# Proteome of human PC3 prostate cancer cells carrying a control shRNA vector (1 to 451 of 9020)

PC3 is an androgen receptor-negative prostate cancer cell line derived from a bone metastasis. These cells were infected with a control pLKO lentiviral vector and served as the control for knockdowns of FOXA1 and FOXA2. Whole-cell lysates were analysed by data-independent acquisition mass spectrometry.

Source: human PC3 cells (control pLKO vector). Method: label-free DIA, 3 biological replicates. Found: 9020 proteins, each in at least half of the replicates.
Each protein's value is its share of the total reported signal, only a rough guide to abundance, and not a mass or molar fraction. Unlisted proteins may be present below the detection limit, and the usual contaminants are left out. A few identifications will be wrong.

| symbol | protein name | abundance (ppm) |
| --- | --- | --- |
| PPIA | Peptidyl-prolyl cis-trans isomerase A | 5900 |
| PGK1 | Phosphoglycerate kinase 1 | 4100 |
| ACTB | Actin, cytoplasmic 1 | 4000 |
| PRDX6 | Peroxiredoxin-6 | 3900 |
| YWHAZ | 14-3-3 protein zeta/delta | 3800 |
| ACTN4 | Alpha-actinin-4 | 3800 |
| PKM | Pyruvate kinase PKM | 3700 |
| TUBA1C | Tubulin alpha-1C chain | 3600 |
| ENO1 | Alpha-enolase | 3500 |
| PRDX1 | Peroxiredoxin-1 | 3500 |
| ANXA2 | Annexin A2 | 3400 |
| PFN1 | Profilin-1 | 3400 |
| ANXA5 | Annexin A5 | 3300 |
| TUBB4A | Tubulin beta-4A chain | 3300 |
| RPS27A | Ubiquitin-ribosomal protein eS31 fusion protein | 3200 |
| VIM | Vimentin | 3100 |
| CALM1/CALM2/CALM3 | Calmodulin-1 | 3100 |
| MSN | Moesin | 3100 |
| YWHAE | 14-3-3 protein epsilon | 3100 |
| GAPDH | Glyceraldehyde-3-phosphate dehydrogenase | 3000 |
| NME1 | Nucleoside diphosphate kinase A | 3000 |
| H2BC12/H2BC5/H2BC4/… | Histone H2B type 1-K | 3000 |
| HSP90AB1 | Heat shock protein HSP 90-beta | 3000 |
| P4HB | Protein disulfide-isomerase | 2800 |
| HSPA8 | Heat shock cognate 71 kDa protein | 2700 |
| PDIA3 | Protein disulfide-isomerase A3 | 2700 |
| TUBB3 | Tubulin beta-3 chain | 2600 |
| LDHB | L-lactate dehydrogenase B chain | 2600 |
| PRDX5 | Peroxiredoxin-5, mitochondrial | 2600 |
| RAN | GTP-binding nuclear protein Ran | 2500 |
| RPL4 | Large ribosomal subunit protein uL4 | 2500 |
| TUBB | Tubulin beta chain | 2400 |
| RPS21 | Small ribosomal subunit protein eS21 | 2400 |
| MDH1 | Malate dehydrogenase, cytoplasmic | 2400 |
| DDX39B | Spliceosome RNA helicase DDX39B | 2300 |
| ATP5F1B | ATP synthase F(1) complex subunit beta, mitochondrial | 2300 |
| SH3BGRL3 | SH3 domain-binding glutamic acid-rich-like protein 3 | 2300 |
| HNRNPA2B1 | Heterogeneous nuclear ribonucleoproteins A2/B1 | 2300 |
| LDHA | L-lactate dehydrogenase A chain | 2300 |
| CLIC1 | Chloride intracellular channel protein 1 | 2200 |
| SLC25A5 | ADP/ATP translocase 2 | 2200 |
| CSTB | Cystatin-B | 2200 |
| H1-4 | Histone H1.4 | 2200 |
| LGALS1 | Galectin-1 | 2200 |
| HSP90B1 | Endoplasmin | 2100 |
| RPL27A | Large ribosomal subunit protein uL15 | 2100 |
| HSPA5 | Endoplasmic reticulum chaperone BiP | 2100 |
| CALR | Calreticulin | 2100 |
| TXN | Thioredoxin | 2100 |
| ALDH1A3 | Retinaldehyde dehydrogenase 3 | 2000 |
| TKT | Transketolase | 2000 |
| HNRNPA1 | Heterogeneous nuclear ribonucleoprotein A1 | 2000 |
| HSPA1A/HSPA1B | Heat shock 70 kDa protein 1A | 2000 |
| H2AC4/H2AC25/H2AC6 | Histone H2A type 1-B/E | 2000 |
| H4C1 | Histone H4 | 2000 |
| YWHAB | 14-3-3 protein beta/alpha | 2000 |
| FLNB | Filamin-B | 1900 |
| PCBP2 | Poly(rC)-binding protein 2 | 1900 |
| TPI1 | Triosephosphate isomerase | 1900 |
| RPS9 | Small ribosomal subunit protein uS4 | 1900 |
| LRRC59 | Leucine-rich repeat-containing protein 59 | 1900 |
| RPS3 | Small ribosomal subunit protein uS3 | 1800 |
| FABP4 | Fatty acid-binding protein, adipocyte | 1800 |
| RPS3A | Small ribosomal subunit protein eS1 | 1800 |
| HSPD1 | 60 kDa heat shock protein, mitochondrial | 1800 |
| CLTC | Clathrin heavy chain 1 | 1800 |
| KPNB1 | Importin subunit beta-1 | 1800 |
| FABP5 | Fatty acid-binding protein 5 | 1800 |
| NME2 | Nucleoside diphosphate kinase B | 1800 |
| PRDX2 | Peroxiredoxin-2 | 1700 |
| FLNA | Filamin-A | 1700 |
| HSP90AA1 | Heat shock protein HSP 90-alpha | 1700 |
| EEF2 | Elongation factor 2 | 1700 |
| RPLP1 | Large ribosomal subunit protein P1 | 1700 |
| RPS18 | Small ribosomal subunit protein uS13 | 1700 |
| RPS6 | Small ribosomal subunit protein eS6 | 1700 |
| LCP1 | Plastin-2 | 1700 |
| TAGLN2 | Transgelin-2 | 1600 |
| ALDOA | Fructose-bisphosphate aldolase A | 1600 |
| CFL1 | Cofilin-1 | 1600 |
| EEF1A1/EEF1A1P5 | Elongation factor 1-alpha 1 | 1600 |
| HNRNPU | Heterogeneous nuclear ribonucleoprotein U | 1600 |
| PDLIM1 | PDZ and LIM domain protein 1 | 1600 |
| PCBP1 | Poly(rC)-binding protein 1 | 1600 |
| TUFM | Elongation factor Tu, mitochondrial | 1600 |
| RPL15 | Large ribosomal subunit protein eL15 | 1500 |
| ANXA6 | Annexin A6 | 1500 |
| APRT | Adenine phosphoribosyltransferase | 1500 |
| PARP1 | Poly [ADP-ribose] polymerase 1 | 1500 |
| GLO1 | Lactoylglutathione lyase | 1500 |
| G6PD | Glucose-6-phosphate 1-dehydrogenase | 1500 |
| PLEC | Plectin | 1500 |
| VCP | Transitional endoplasmic reticulum ATPase | 1500 |
| STIP1 | Stress-induced-phosphoprotein 1 | 1500 |
| PYGB | Glycogen phosphorylase, brain form | 1500 |
| TUBA4A | Tubulin alpha-4A chain | 1500 |
| RPL30 | Large ribosomal subunit protein eL30 | 1500 |
| PPIB | Peptidyl-prolyl cis-trans isomerase B | 1500 |
| SNRPE | Small nuclear ribonucleoprotein E | 1400 |
| RPS13 | Small ribosomal subunit protein uS15 | 1400 |
| KRT8 | Keratin, type II cytoskeletal 8 | 1400 |
| FAU | Ubiquitin-like FUBI-ribosomal protein eS30 fusion protein | 1400 |
| PSAP | Prosaposin | 1400 |
| ANXA7 | Annexin A7 | 1400 |
| HNRNPM | Heterogeneous nuclear ribonucleoprotein M | 1400 |
| RPS10 | Small ribosomal subunit protein eS10 | 1400 |
| RPL13 | Large ribosomal subunit protein eL13 | 1400 |
| NAP1L1 | Nucleosome assembly protein 1-like 1 | 1400 |
| SAR1A | Small COPII coat GTPase SAR1A | 1400 |
| AHCY | Adenosylhomocysteinase | 1400 |
| RPSA | Small ribosomal subunit protein uS2 | 1400 |
| TUBB4B | Tubulin beta-4B chain | 1400 |
| TFRC | Transferrin receptor protein 1 | 1400 |
| AGR2 | Anterior gradient protein 2 homolog | 1400 |
| EIF4A1 | Eukaryotic initiation factor 4A-I | 1400 |
| FASN | Fatty acid synthase | 1400 |
| MYH9 | Myosin-9 | 1400 |
| RAB1B | Ras-related protein Rab-1B | 1300 |
| RPL23A | Large ribosomal subunit protein uL23 | 1300 |
| MTHFD1 | C-1-tetrahydrofolate synthase, cytoplasmic | 1300 |
| MDH2 | Malate dehydrogenase, mitochondrial | 1300 |
| HNRNPH1 | Heterogeneous nuclear ribonucleoprotein H | 1300 |
| TGM2 | Protein-glutamine gamma-glutamyltransferase 2 | 1300 |
| PABPC1 | Polyadenylate-binding protein 1 | 1300 |
| DDT | D-dopachrome decarboxylase | 1300 |
| MYL6 | Myosin light polypeptide 6 | 1300 |
| UBE2V2 | Ubiquitin-conjugating enzyme E2 variant 2 | 1300 |
| PGAM1 | Phosphoglycerate mutase 1 | 1300 |
| GDI2 | Rab GDP dissociation inhibitor beta | 1300 |
| HNRNPD | Heterogeneous nuclear ribonucleoprotein D0 | 1300 |
| PSMA6 | Proteasome subunit alpha type-6 | 1300 |
| MATR3 | Matrin-3 | 1300 |
| TPM3 | Tropomyosin alpha-3 chain | 1300 |
| NCL | Nucleolin | 1200 |
| RACK1 | Small ribosomal subunit protein RACK1 | 1200 |
| AHNAK | Neuroblast differentiation-associated protein AHNAK | 1200 |
| HSPA9 | Stress-70 protein, mitochondrial | 1200 |
| RPLP2 | Large ribosomal subunit protein P2 | 1200 |
| RPS8 | Small ribosomal subunit protein eS8 | 1200 |
| SND1 | Staphylococcal nuclease domain-containing protein 1 | 1200 |
| CMPK1 | UMP-CMP kinase | 1200 |
| VCL | Vinculin | 1200 |
| SOD1 | Superoxide dismutase [Cu-Zn] | 1200 |
| LMNA | Prelamin-A/C | 1200 |
| CSE1L | Exportin-2 | 1200 |
| CPNE1 | Copine-1 | 1200 |
| RPS25 | Small ribosomal subunit protein eS25 | 1200 |
| RPL14 | Large ribosomal subunit protein eL14 | 1200 |
| RPS27L | Ribosomal protein eS27-like | 1200 |
| HNRNPC | Heterogeneous nuclear ribonucleoproteins C1/C2 | 1200 |
| S100A10 | Protein S100-A10 | 1200 |
| PARK7 | Parkinson disease protein 7 | 1100 |
| PSMA1 | Proteasome subunit alpha type-1 | 1100 |
| RPS14 | Small ribosomal subunit protein uS11 | 1100 |
| ARF1 | ADP-ribosylation factor 1 | 1100 |
| STMN1 | Stathmin | 1100 |
| TCP1 | T-complex protein 1 subunit alpha | 1100 |
| RPL22 | Large ribosomal subunit protein eL22 | 1100 |
| KRT19 | Keratin, type I cytoskeletal 19 | 1100 |
| EEF1D | Elongation factor 1-delta | 1100 |
| PPA2 | Inorganic pyrophosphatase 2, mitochondrial | 1100 |
| ATP5F1A | ATP synthase F(1) complex subunit alpha, mitochondrial | 1100 |
| PYGL | Glycogen phosphorylase, liver form | 1100 |
| PDIA6 | Protein disulfide-isomerase A6 | 1100 |
| RPS12 | Small ribosomal subunit protein eS12 | 1100 |
| GPI | Glucose-6-phosphate isomerase | 1100 |
| RPS7 | Small ribosomal subunit protein eS7 | 1100 |
| PDIA4 | Protein disulfide-isomerase A4 | 1100 |
| CANX | Calnexin | 1100 |
| TXNDC5 | Thioredoxin domain-containing protein 5 | 1100 |
| U2AF2 | Splicing factor U2AF 65 kDa subunit | 1100 |
| RPL24 | Large ribosomal subunit protein eL24 | 1100 |
| SUB1 | Activated RNA polymerase II transcriptional coactivator p15 | 1100 |
| PNP | Purine nucleoside phosphorylase | 1100 |
| GET3 | ATPase GET3 | 1100 |
| ILF3 | Interleukin enhancer-binding factor 3 | 1100 |
| RPS19 | Small ribosomal subunit protein eS19 | 1100 |
| CCT6A | T-complex protein 1 subunit zeta | 1000 |
| HNRNPK | Heterogeneous nuclear ribonucleoprotein K | 1000 |
| USP14 | Ubiquitin carboxyl-terminal hydrolase 14 | 1000 |
| ITGB1 | Integrin beta-1 | 1000 |
| S100A11 | Protein S100-A11 | 1000 |
| RPL12 | Large ribosomal subunit protein uL11 | 1000 |
| NPM1 | Nucleophosmin | 1000 |
| PAICS | Bifunctional phosphoribosylaminoimidazole carboxylase/phosphoribosylaminoimidazole succinocarboxamide synthetase | 1000 |
| HSPE1 | 10 kDa heat shock protein, mitochondrial | 1000 |
| PGLS | 6-phosphogluconolactonase | 1000 |
| FLNC | Filamin-C | 1000 |
| ARPC4 | Actin-related protein 2/3 complex subunit 4 | 1000 |
| RPL7A | Large ribosomal subunit protein eL8 | 1000 |
| PRKCSH | Glucosidase 2 subunit beta | 1000 |
| ARHGDIA | Rho GDP-dissociation inhibitor 1 | 1000 |
| CUTA | Protein CutA | 1000 |
| SFPQ | Splicing factor, proline- and glutamine-rich | 1000 |
| VDAC2 | Non-selective voltage-gated ion channel VDAC2 | 1000 |
| YWHAG | 14-3-3 protein gamma | 990 |
| GANAB | Neutral alpha-glucosidase AB | 990 |
| NARS1 | Asparagine--tRNA ligase, cytoplasmic | 990 |
| RPL6 | Large ribosomal subunit protein eL6 | 990 |
| SERPINB6 | Serpin B6 | 990 |
| CCT7 | T-complex protein 1 subunit eta | 990 |
| ACAT1 | Acetyl-CoA acetyltransferase, mitochondrial | 990 |
| EEF1G | Elongation factor 1-gamma | 980 |
| HNRNPAB | Heterogeneous nuclear ribonucleoprotein A/B | 980 |
| ATP5MF | ATP synthase F(0) complex subunit f, mitochondrial | 970 |
| RPL5 | Large ribosomal subunit protein uL18 | 970 |
| TRIM28 | Transcription intermediary factor 1-beta | 970 |
| IPO5 | Importin-5 | 970 |
| SRI | Sorcin | 960 |
| SRSF4 | Serine/arginine-rich splicing factor 4 | 960 |
| KHSRP | Far upstream element-binding protein 2 | 960 |
| RPL36 | Large ribosomal subunit protein eL36 | 950 |
| CCT8 | T-complex protein 1 subunit theta | 950 |
| DARS1 | Aspartate--tRNA ligase, cytoplasmic | 940 |
| HYOU1 | Hypoxia up-regulated protein 1 | 940 |
| RPL18A | Large ribosomal subunit protein eL20 | 940 |
| SLC25A3 | Solute carrier family 25 member 3 | 940 |
| VDAC1 | Non-selective voltage-gated ion channel VDAC1 | 940 |
| FKBP1A | Peptidyl-prolyl cis-trans isomerase FKBP1A | 940 |
| RPL26 | Large ribosomal subunit protein uL24 | 930 |
| PFKL | ATP-dependent 6-phosphofructokinase, liver type | 920 |
| PA2G4 | Proliferation-associated protein 2G4 | 920 |
| NPEPPS | Puromycin-sensitive aminopeptidase | 920 |
| RPL27 | Large ribosomal subunit protein eL27 | 920 |
| PRDX3 | Thioredoxin-dependent peroxide reductase, mitochondrial | 910 |
| TXNRD1 | Thioredoxin reductase 1, cytoplasmic | 910 |
| DYNC1H1 | Cytoplasmic dynein 1 heavy chain 1 | 900 |
| TALDO1 | Transaldolase | 900 |
| UBE2V1 | Ubiquitin-conjugating enzyme E2 variant 1 | 900 |
| HSPB1 | Heat shock protein beta-1 | 900 |
| CAPZA1 | F-actin-capping protein subunit alpha-1 | 900 |
| IMPDH2 | Inosine-5'-monophosphate dehydrogenase 2 | 900 |
| PTBP1 | Polypyrimidine tract-binding protein 1 | 900 |
| RPLP0 | Large ribosomal subunit protein uL10 | 900 |
| PGRMC1 | Membrane-associated progesterone receptor component 1 | 890 |
| KRT7 | Keratin, type II cytoskeletal 7 | 890 |
| DLAT | Dihydrolipoyllysine-residue acetyltransferase component of pyruvate dehydrogenase complex, mitochondrial | 890 |
| RPS2 | Small ribosomal subunit protein uS5 | 890 |
| CYRIB | CYFIP-related Rac1 interactor B | 890 |
| FKBP2 | Peptidyl-prolyl cis-trans isomerase FKBP2 | 880 |
| SEPTIN2 | Septin-2 | 880 |
| RPL18 | Large ribosomal subunit protein eL18 | 880 |
| SNRPD3 | Small nuclear ribonucleoprotein Sm D3 | 870 |
| CYCS | Cytochrome c | 870 |
| PSMA4 | Proteasome subunit alpha type-4 | 870 |
| SYNCRIP | Heterogeneous nuclear ribonucleoprotein Q | 860 |
| RCC1 | Regulator of chromosome condensation | 860 |
| MANF | Mesencephalic astrocyte-derived neurotrophic factor | 850 |
| TXNDC17 | Thioredoxin domain-containing protein 17 | 850 |
| UBE2N | Ubiquitin-conjugating enzyme E2 N | 850 |
| RPL7 | Large ribosomal subunit protein uL30 | 850 |
| PGM1 | Phosphoglucomutase-1 | 840 |
| RPS4X | Small ribosomal subunit protein eS4, X isoform | 840 |
| RPL31 | Large ribosomal subunit protein eL31 | 840 |
| ATIC | Bifunctional purine biosynthesis protein ATIC | 840 |
| TUBB2B | Tubulin beta-2B chain | 840 |
| SEC24C | Protein transport protein Sec24C | 840 |
| PEBP1 | Phosphatidylethanolamine-binding protein 1 | 830 |
| PSMA7 | Proteasome subunit alpha type-7 | 820 |
| FERMT2 | Fermitin family homolog 2 | 820 |
| DDX5 | Probable ATP-dependent RNA helicase DDX5 | 820 |
| RBBP7 | Histone-binding protein RBBP7 | 820 |
| MYL12B/MYL12A | Myosin regulatory light chain 12B | 820 |
| GARS1 | Glycine--tRNA ligase | 810 |
| SRM | Spermidine synthase | 810 |
| NONO | Non-POU domain-containing octamer-binding protein | 800 |
| PPP2R1A | Serine/threonine-protein phosphatase 2A 65 kDa regulatory subunit A alpha isoform | 800 |
| MT-CO2 | Cytochrome c oxidase subunit 2 | 800 |
| STRBP | Spermatid perinuclear RNA-binding protein | 800 |
| RPL19 | Large ribosomal subunit protein eL19 | 800 |
| ERP29 | Endoplasmic reticulum resident protein 29 | 800 |
| DDX6 | Probable ATP-dependent RNA helicase DDX6 | 800 |
| ATP5MG | ATP synthase F(0) complex subunit g, mitochondrial | 800 |
| RPL13A | Large ribosomal subunit protein uL13 | 800 |
| SERPINB5 | Serpin B5 | 790 |
| EIF6 | Eukaryotic translation initiation factor 6 | 790 |
| DSTN | Destrin | 780 |
| KRT18 | Keratin, type I cytoskeletal 18 | 780 |
| RPS15A | Small ribosomal subunit protein uS8 | 780 |
| CAPNS1 | Calpain small subunit 1 | 780 |
| NAP1L4 | Nucleosome assembly protein 1-like 4 | 770 |
| RPS16 | Small ribosomal subunit protein uS9 | 770 |
| PSMA3 | Proteasome subunit alpha type-3 | 770 |
| SCP2 | Sterol carrier protein 2 | 770 |
| EIF5 | Eukaryotic translation initiation factor 5 | 770 |
| SSB | Lupus La protein | 770 |
| YWHAQ | 14-3-3 protein theta | 760 |
| DDOST | Dolichyl-diphosphooligosaccharide--protein glycosyltransferase 48 kDa subunit | 760 |
| PRPF19 | Pre-mRNA-processing factor 19 | 760 |
| PLIN3 | Perilipin-3 | 760 |
| HPCAL1 | Hippocalcin-like protein 1 | 760 |
| HNRNPR | Heterogeneous nuclear ribonucleoprotein R | 750 |
| RNH1 | Ribonuclease inhibitor | 750 |
| ERO1A | ERO1-like protein alpha | 750 |
| DHX9 | ATP-dependent RNA helicase A | 750 |
| PGD | 6-phosphogluconate dehydrogenase, decarboxylating | 750 |
| CCT2 | T-complex protein 1 subunit beta | 750 |
| FSCN1 | Fascin | 750 |
| TPT1 | Translationally-controlled tumor protein | 740 |
| PRMT1 | Protein arginine N-methyltransferase 1 | 740 |
| LMNB1 | Lamin-B1 | 730 |
| GSTP1 | Glutathione S-transferase P | 730 |
| STOML2 | Stomatin-like protein 2, mitochondrial | 720 |
| ETFA | Electron transfer flavoprotein subunit alpha, mitochondrial | 720 |
| CCT3 | T-complex protein 1 subunit gamma | 720 |
| DLD | Dihydrolipoyl dehydrogenase, mitochondrial | 720 |
| PPA1 | Inorganic pyrophosphatase | 710 |
| UBA1 | Ubiquitin-like modifier-activating enzyme 1 | 710 |
| PSMB6 | Proteasome subunit beta type-6 | 710 |
| RPL17 | Large ribosomal subunit protein uL22 | 710 |
| GCN1 | Stalled ribosome sensor GCN1 | 710 |
| BSG | Basigin | 710 |
| RPS5 | Small ribosomal subunit protein uS7 | 710 |
| PSMC5 | 26S proteasome regulatory subunit 8 | 710 |
| ENO2 | Gamma-enolase | 710 |
| PSME1 | Proteasome activator complex subunit 1 | 700 |
| FKBP10 | Peptidyl-prolyl cis-trans isomerase FKBP10 | 700 |
| SEPTIN9 | Septin-9 | 700 |
| CDC37 | Hsp90 co-chaperone Cdc37 | 700 |
| ATP5PO | ATP synthase peripheral stalk subunit OSCP, mitochondrial | 700 |
| LRPPRC | Leucine-rich PPR motif-containing protein, mitochondrial | 700 |
| RUVBL1 | RuvB-like 1 | 690 |
| PDHB | Pyruvate dehydrogenase E1 component subunit beta, mitochondrial | 690 |
| HNRNPH2 | Heterogeneous nuclear ribonucleoprotein H2 | 690 |
| PLS3 | Plastin-3 | 690 |
| MACROH2A1 | Core histone macro-H2A.1 | 690 |
| HP1BP3 | Heterochromatin protein 1-binding protein 3 | 680 |
| AK2 | Adenylate kinase 2, mitochondrial | 680 |
| ADK | Adenosine kinase | 680 |
| RPS11 | Small ribosomal subunit protein uS17 | 680 |
| GNB2 | Guanine nucleotide-binding protein G(I)/G(S)/G(T) subunit beta-2 | 680 |
| SEC23B | Protein transport protein Sec23B | 680 |
| CPNE3 | Copine-3 | 670 |
| ANXA11 | Annexin A11 | 670 |
| ACTA2/ACTC1/ACTA1 | Actin, aortic smooth muscle | 670 |
| DBI | Acyl-CoA-binding protein | 670 |
| EIF4H | Eukaryotic translation initiation factor 4H | 670 |
| ACOT7 | Cytosolic acyl coenzyme A thioester hydrolase | 670 |
| XRCC6 | X-ray repair cross-complementing protein 6 | 670 |
| CRABP2 | Cellular retinoic acid-binding protein 2 | 660 |
| EIF2S1 | Eukaryotic translation initiation factor 2 subunit 1 | 660 |
| LAP3 | Cytosol aminopeptidase | 660 |
| HNRNPUL2 | Heterogeneous nuclear ribonucleoprotein U-like protein 2 | 660 |
| HK2 | Hexokinase-2 | 650 |
| HMGB1 | High mobility group protein B1 | 650 |
| MYL6B | Myosin light chain 6B | 650 |
| ANP32A | Acidic leucine-rich nuclear phosphoprotein 32 family member A | 650 |
| GSTM3 | Glutathione S-transferase Mu 3 | 650 |
| PHB1 | Prohibitin 1 | 640 |
| RPS28 | Small ribosomal subunit protein eS28 | 640 |
| NOLC1 | Nucleolar and coiled-body phosphoprotein 1 | 640 |
| HNRNPDL | Heterogeneous nuclear ribonucleoprotein D-like | 640 |
| BLVRA | Biliverdin reductase A | 630 |
| XRCC5 | X-ray repair cross-complementing protein 5 | 630 |
| HSPA4 | Heat shock 70 kDa protein 4 | 630 |
| MAP4 | Microtubule-associated protein 4 | 630 |
| PHGDH | D-3-phosphoglycerate dehydrogenase | 630 |
| RPL3 | Large ribosomal subunit protein uL3 | 630 |
| CAPZB | F-actin-capping protein subunit beta | 620 |
| ATP1A1 | Sodium/potassium-transporting ATPase subunit alpha-1 | 620 |
| WDR1 | WD repeat-containing protein 1 | 620 |
| CCT5 | T-complex protein 1 subunit epsilon | 620 |
| PHB2 | Prohibitin-2 | 620 |
| RHOA | Transforming protein RhoA | 620 |
| TPD52L2 | Tumor protein D54 | 610 |
| DDX39A | ATP-dependent RNA helicase DDX39A | 610 |
| FUS | RNA-binding protein FUS | 610 |
| TMX1 | Thioredoxin-related transmembrane protein 1 | 610 |
| NSF | Vesicle-fusing ATPase | 610 |
| TARS1 | Threonine--tRNA ligase 1, cytoplasmic | 610 |
| AFG2A | ATPase family gene 2 protein homolog A | 610 |
| GFUS | GDP-L-fucose synthase | 610 |
| LASP1 | LIM and SH3 domain protein 1 | 610 |
| COTL1 | Coactosin-like protein | 600 |
| ACLY | ATP-citrate synthase | 600 |
| RPL11 | Large ribosomal subunit protein uL5 | 600 |
| PGRMC2 | Membrane-associated progesterone receptor component 2 | 600 |
| SRSF1 | Serine/arginine-rich splicing factor 1 | 600 |
| ACTN1 | Alpha-actinin-1 | 600 |
| CCT4 | T-complex protein 1 subunit delta | 600 |
| DDX3X | ATP-dependent RNA helicase DDX3X | 590 |
| TOP1 | DNA topoisomerase 1 | 590 |
| P4HA1 | Prolyl 4-hydroxylase subunit alpha-1 | 590 |
| FH | Fumarate hydratase, mitochondrial | 590 |
| NUDC | Nuclear migration protein nudC | 590 |
| KPNA1 | Importin subunit alpha-5 | 590 |
| RPL36A/RPL36AL | Large ribosomal subunit protein eL42 | 580 |
| HPRT1 | Hypoxanthine-guanine phosphoribosyltransferase | 580 |
| DECR1 | 2,4-dienoyl-CoA reductase [(3E)-enoyl-CoA-producing], mitochondrial | 580 |
| DDX21 | Nucleolar RNA helicase 2 | 580 |
| EPHA2 | Ephrin type-A receptor 2 | 580 |
| PSMD9 | 26S proteasome non-ATPase regulatory subunit 9 | 580 |
| RAB15 | Ras-related protein Rab-15 | 570 |
| ITGA3 | Integrin alpha-3 | 570 |
| CORO1B | Coronin-1B | 570 |
| AIMP2 | Aminoacyl tRNA synthase complex-interacting multifunctional protein 2 | 570 |
| GSTO1 | Glutathione S-transferase omega-1 | 570 |
| RAC1 | Ras-related C3 botulinum toxin substrate 1 | 570 |
| DDB1 | DNA damage-binding protein 1 | 560 |
| LXN | Latexin | 560 |
| ARPC3 | Actin-related protein 2/3 complex subunit 3 | 560 |
| PTMA | Prothymosin alpha | 560 |
| CBR1 | Carbonyl reductase [NADPH] 1 | 560 |
| H3C1/H3-3A/H3-4/… | Histone H3.1 | 560 |
| ADH5 | Alcohol dehydrogenase class-3 | 560 |
| OLA1 | Obg-like ATPase 1 | 560 |
| HNRNPA3 | Heterogeneous nuclear ribonucleoprotein A3 | 560 |
| SUMO3 | Small ubiquitin-related modifier 3 | 560 |
| NDUFA13 | NADH dehydrogenase [ubiquinone] 1 alpha subcomplex subunit 13 | 560 |
| AKAP12 | A-kinase anchor protein 12 | 550 |
| CALU | Calumenin | 550 |
| NRP1 | Neuropilin-1 | 550 |
| GART | Trifunctional purine biosynthetic protein adenosine-3 | 540 |
| PPP2CB | Serine/threonine-protein phosphatase 2A catalytic subunit beta isoform | 540 |
| ELAVL1 | ELAV-like protein 1 | 540 |
| NUDT5 | ADP-sugar pyrophosphatase | 540 |
| HSD17B12 | Very-long-chain 3-oxoacyl-CoA reductase | 540 |
| HK1 | Hexokinase-1 | 540 |
| SPTBN1 | Spectrin beta chain, non-erythrocytic 1 | 540 |
| RAB7A | Ras-related protein Rab-7a | 540 |
| IQGAP1 | Ras GTPase-activating-like protein IQGAP1 | 540 |
| PSMD4 | 26S proteasome non-ATPase regulatory subunit 4 | 540 |
| PSMC3 | 26S proteasome regulatory subunit 6A | 540 |
| MAPK1 | Mitogen-activated protein kinase 1 | 540 |
| TLN1 | Talin-1 | 530 |
| RPL9 | Large ribosomal subunit protein uL6 | 530 |
| SRSF7 | Serine/arginine-rich splicing factor 7 | 530 |
| PTGES3 | Prostaglandin E synthase 3 | 530 |
| EIF4A3 | Eukaryotic initiation factor 4A-III | 530 |
| TFG | Protein TFG | 530 |
| KHDRBS1 | KH domain-containing, RNA-binding, signal transduction-associated protein 1 | 530 |
| HADHB | Trifunctional enzyme subunit beta, mitochondrial | 530 |
| HNRNPL | Heterogeneous nuclear ribonucleoprotein L | 530 |
| RPN2 | Dolichyl-diphosphooligosaccharide--protein glycosyltransferase subunit 2 | 520 |
| AIP | AH receptor-interacting protein | 520 |
| CAPN2 | Calpain-2 catalytic subunit | 520 |
| ACADVL | Very long-chain specific acyl-CoA dehydrogenase, mitochondrial | 520 |
| PRKAR1A | cAMP-dependent protein kinase type I-alpha regulatory subunit | 520 |
| EPRS1 | Bifunctional glutamate/proline--tRNA ligase | 520 |
| SRP9 | Signal recognition particle 9 kDa protein | 520 |
| GBE1 | 1,4-alpha-glucan-branching enzyme | 520 |
| H2BC20P/H2BC19P | Putative histone H2B type 2-C | 510 |
| RBMX | RNA-binding motif protein, X chromosome | 510 |
| VBP1 | Prefoldin subunit 3 | 510 |
| EIF1AX | Eukaryotic translation initiation factor 1A, X-chromosomal | 510 |
| LAMP2 | Lysosome-associated membrane glycoprotein 2 | 510 |
| MARS1 | Methionine--tRNA ligase, cytoplasmic | 510 |
| PSMD2 | 26S proteasome non-ATPase regulatory subunit 2 | 510 |
| TWF2 | Twinfilin-2 | 510 |
| PFN2 | Profilin-2 | 510 |
| PDLIM5 | PDZ and LIM domain protein 5 | 500 |

Glycolytic enzymes, cytoskeletal proteins, chaperones and ribosomal proteins dominate the most abundant proteins, as expected for cultured cells. Vimentin, moesin and galectin-1 rank highly, which fits the mesenchymal-like character of PC3.